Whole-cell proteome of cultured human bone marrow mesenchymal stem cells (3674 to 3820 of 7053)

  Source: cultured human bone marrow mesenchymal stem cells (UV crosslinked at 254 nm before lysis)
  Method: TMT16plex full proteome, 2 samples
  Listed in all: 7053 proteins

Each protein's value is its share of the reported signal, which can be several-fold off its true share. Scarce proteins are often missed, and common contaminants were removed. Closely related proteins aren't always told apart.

3674. LAMB2, Laminin subunit beta-2: 54 ppm
3675. TASOR2, Protein TASOR 2: 53 ppm
3676. ITGB3, Integrin beta-3: 53 ppm
3677. CAMK2G, Calcium/calmodulin-dependent protein kinase type II subunit gamma: 53 ppm
3678. RSBN1L, Round spermatid basic protein 1-like protein: 53 ppm
3679. ACAD11, Acyl-CoA dehydrogenase family member 11: 53 ppm
3680. SNX15, Sorting nexin-15: 53 ppm
3681. PIKFYVE, 1-phosphatidylinositol 3-phosphate 5-kinase: 53 ppm
3682. TTK, Dual specificity protein kinase TTK: 53 ppm
3683. DCAF7, DDB1- and CUL4-associated factor 7: 53 ppm
3684. MTX1, Metaxin-1: 53 ppm
3685. WDFY3, WD repeat and FYVE domain-containing protein 3: 53 ppm
3686. CENPH, Centromere protein H: 53 ppm
3687. SNAPC4, snRNA-activating protein complex subunit 4: 53 ppm
3688. MRI1, Methylthioribose-1-phosphate isomerase: 53 ppm
3689. PNPO, Pyridoxine-5'-phosphate oxidase: 53 ppm
3690. ENY2, Transcription and mRNA export factor ENY2: 53 ppm
3691. MAP2K4, Dual specificity mitogen-activated protein kinase kinase 4: 53 ppm
3692. PSAP, Prosaposin: 53 ppm
3693. ABL1, Tyrosine-protein kinase ABL1: 53 ppm
3694. RAP1A, Ras-related protein Rap-1A: 53 ppm
3695. RPS6KA1, Ribosomal protein S6 kinase: 53 ppm
3696. HDAC3, Histone deacetylase 3: 53 ppm
3697. MYL6B, Myosin light chain 6B: 53 ppm
3698. KIAA2013, Uncharacterized protein KIAA2013: 53 ppm
3699. RAD21, Double-strand-break repair protein rad21 homolog: 53 ppm
3700. PDSS2, All trans-polyprenyl-diphosphate synthase PDSS2: 53 ppm
3701. CASP6, Caspase-6: 53 ppm
3702. SCFD2, Sec1 family domain-containing protein 2: 53 ppm
3703. NPC1, NPC intracellular cholesterol transporter 1: 53 ppm
3704. FTSJ1, tRNA (cytidine(32)/guanosine(34)-2'-O)-methyltransferase: 53 ppm
3705. NSA2, Ribosome biogenesis protein NSA2 homolog: 53 ppm
3706. IRF2BP1, Interferon regulatory factor 2-binding protein 1: 53 ppm
3707. NSRP1, Nuclear speckle splicing regulatory protein 1: 53 ppm
3708. MTHFS, 5-formyltetrahydrofolate cyclo-ligase: 53 ppm
3709. CHAF1B, Chromatin assembly factor 1 subunit B: 53 ppm
3710. NAB2, NGFI-A-binding protein 2: 53 ppm
3711. PPP4R2, Serine/threonine-protein phosphatase 4 regulatory subunit 2: 53 ppm
3712. SQLE, Squalene monooxygenase: 53 ppm
3713. ADGRE5, Adhesion G protein-coupled receptor E5: 53 ppm
3714. RAB35, Ras-related protein Rab-35: 53 ppm
3715. HEBP1, Heme-binding protein 1: 53 ppm
3716. SLC44A1, Choline transporter-like protein 1: 53 ppm
3717. RTFDC1, Protein RTF2 homolog: 53 ppm
3718. MRPL40, Large ribosomal subunit protein mL40: 53 ppm
3719. MTMR14, Phosphatidylinositol-3,5-bisphosphate 3-phosphatase MTMR14: 53 ppm
3720. LYRM7, Complex III assembly factor LYRM7: 53 ppm
3721. RWDD4, RWD domain containing 4A: 53 ppm
3722. TRIM56, E3 ubiquitin-protein ligase TRIM56: 53 ppm
3723. ST7, Suppressor of tumorigenicity 7 protein: 53 ppm
3724. PRC1, Protein regulator of cytokinesis 1: 52 ppm
3725. ATG9A, Autophagy-related protein 9A: 52 ppm
3726. NDE1, Nuclear distribution protein nudE homolog 1: 52 ppm
3727. ZNHIT6, Box C/D snoRNA protein 1: 52 ppm
3728. RSF1, Remodeling and spacing factor 1: 52 ppm
3729. PAXBP1, PAX3- and PAX7-binding protein 1: 52 ppm
3730. RRP15, RRP15-like protein: 52 ppm
3731. TBCEL, Tubulin-specific chaperone cofactor E-like protein: 52 ppm
3732. HACD2, Very-long-chain (3R)-3-hydroxyacyl-CoA dehydratase 2: 52 ppm
3733. THOC6, THO complex subunit 6: 52 ppm
3734. IFIT3, Interferon-induced protein with tetratricopeptide repeats 3: 52 ppm
3735. POLRMT, DNA-directed RNA polymerase, mitochondrial: 52 ppm
3736. TRAPPC3, Trafficking protein particle complex subunit 3: 52 ppm
3737. ACBD6, Acyl-CoA-binding domain-containing protein 6: 52 ppm
3738. CES1, Liver carboxylesterase 1: 52 ppm
3739. TRIM32, E3 ubiquitin-protein ligase TRIM32: 52 ppm
3740. POLE, DNA polymerase epsilon catalytic subunit A: 52 ppm
3741. COX5A, Cytochrome c oxidase subunit 5A, mitochondrial: 52 ppm
3742. ACOT1, Acyl-coenzyme A thioesterase 1: 52 ppm
3743. SRA1, Steroid receptor RNA activator 1: 52 ppm
3744. PRKG1, cGMP-dependent protein kinase 1: 52 ppm
3745. SPAG5, Sperm-associated antigen 5: 52 ppm
3746. MYD88, Myeloid differentiation primary response protein MyD88: 52 ppm
3747. MLH1, DNA mismatch repair protein Mlh1: 52 ppm
3748. ATP6AP2, Renin receptor: 52 ppm
3749. UBP1, Upstream-binding protein 1: 52 ppm
3750. BOLA2, BolA-like protein 2: 52 ppm
3751. FYTTD1, UAP56-interacting factor: 52 ppm
3752. NOA1, Nitric oxide-associated protein 1: 52 ppm
3753. CCDC51, Mitochondrial potassium channel: 52 ppm
3754. CD276, CD276 antigen: 52 ppm
3755. CPM, Carboxypeptidase M: 52 ppm
3756. CCNT1, Cyclin-T1: 52 ppm
3757. WDR77, Methylosome protein WDR77: 52 ppm
3758. HIF1AN, Hypoxia-inducible factor 1-alpha inhibitor: 52 ppm
3759. POLD2, DNA polymerase delta subunit 2: 52 ppm
3760. WDR41, WD repeat-containing protein 41: 52 ppm
3761. RAI1, Retinoic acid-induced protein 1: 52 ppm
3762. OXNAD1, Oxidoreductase NAD-binding domain-containing protein 1: 52 ppm
3763. MTCH1, Mitochondrial carrier homolog 1: 52 ppm
3764. GPCPD1, Glycerophosphocholine phosphodiesterase GPCPD1: 52 ppm
3765. SRI, Sorcin: 52 ppm
3766. NME3, Nucleoside diphosphate kinase 3: 51 ppm
3767. ARID1B, AT-rich interactive domain-containing protein 1B: 51 ppm
3768. RWDD2B, RWD domain-containing protein 2B: 51 ppm
3769. KNSTRN, Small kinetochore-associated protein: 51 ppm
3770. NOP10, H/ACA ribonucleoprotein complex subunit 3: 51 ppm
3771. DNAJC21, DnaJ homolog subfamily C member 21: 51 ppm
3772. AXL, Tyrosine-protein kinase receptor UFO: 51 ppm
3773. SCUBE3, Signal peptide, CUB and EGF-like domain-containing protein 3: 51 ppm
3774. PHLDA1, Pleckstrin homology-like domain family A member 1: 51 ppm
3775. SCAF4, SR-related and CTD-associated factor 4: 51 ppm
3776. NSD3, Histone-lysine N-methyltransferase NSD3: 51 ppm
3777. GNB1L, Guanine nucleotide-binding protein subunit beta-like protein 1: 51 ppm
3778. CDC42, Cell division control protein 42 homolog: 51 ppm
3779. MNAT1, CDK-activating kinase assembly factor MAT1: 51 ppm
3780. A0A096LPI6, Uncharacterized protein: 51 ppm
3781. LGALS3BP, Galectin-3-binding protein: 51 ppm
3782. TARBP2, RISC-loading complex subunit TARBP2: 51 ppm
3783. MRPS25, Small ribosomal subunit protein mS25: 51 ppm
3784. CANT1, Soluble calcium-activated nucleotidase 1: 51 ppm
3785. MED14, Mediator of RNA polymerase II transcription subunit 14: 51 ppm
3786. SMURF2, E3 ubiquitin-protein ligase SMURF2: 51 ppm
3787. NUP42, Nucleoporin NUP42: 51 ppm
3788. MRPS11, Small ribosomal subunit protein uS11m: 51 ppm
3789. NDUFS5, NADH dehydrogenase [ubiquinone] iron-sulfur protein 5: 51 ppm
3790. PRKAB2, 5'-AMP-activated protein kinase subunit beta-2: 51 ppm
3791. TOM1L2, TOM1-like protein 2: 51 ppm
3792. DPH2, 2-(3-amino-3-carboxypropyl)histidine synthase subunit 2: 51 ppm
3793. TLK2, Serine/threonine-protein kinase tousled-like 2: 51 ppm
3794. TBC1D7, TBC1 domain family member 7: 51 ppm
3795. ERCC3, General transcription and DNA repair factor IIH helicase/translocase subunit XPB: 51 ppm
3796. TFB1M, Dimethyladenosine transferase 1, mitochondrial: 51 ppm
3797. MGST3, Glutathione S-transferase 3, mitochondrial: 51 ppm
3798. HCLS1, Hematopoietic lineage cell-specific protein: 50 ppm
3799. ODR4, Protein odr-4 homolog: 50 ppm
3800. FBXO22, F-box only protein 22: 50 ppm
3801. GPN1, GPN-loop GTPase 1: 50 ppm
3802. SMG7, Nonsense-mediated mRNA decay factor SMG7: 50 ppm
3803. DDI2, Protein DDI1 homolog 2: 50 ppm
3804. CREBBP, CREB-binding protein: 50 ppm
3805. SBF1, Myotubularin-related protein 5: 50 ppm
3806. GK, Glycerol kinase: 50 ppm
3807. CPS1, Carbamoyl-phosphate synthase [ammonia], mitochondrial: 50 ppm
3808. JCAD, Junctional cadherin 5-associated protein: 50 ppm
3809. NDUFA11, NADH dehydrogenase [ubiquinone] 1 alpha subcomplex subunit 11: 50 ppm
3810. STXBP4, Syntaxin-binding protein 4: 50 ppm
3811. HYCC1, Hyccin: 50 ppm
3812. MGA, MAX gene-associated protein: 50 ppm
3813. TBL1XR1, F-box-like/WD repeat-containing protein TBL1XR1: 50 ppm
3814. STX8, Syntaxin-8: 50 ppm
3815. FAS, Tumor necrosis factor receptor superfamily member 6: 50 ppm
3816. GNAQ, Guanine nucleotide-binding protein G(q) subunit alpha: 50 ppm
3817. RCL1, RNA 3'-terminal phosphate cyclase-like protein: 50 ppm
3818. KAT2A, Histone acetyltransferase KAT2A: 50 ppm
3819. MBOAT2, Membrane-bound glycerophospholipid O-acyltransferase 2: 50 ppm
3820. SUPV3L1, ATP-dependent RNA helicase SUPV3L1, mitochondrial: 50 ppm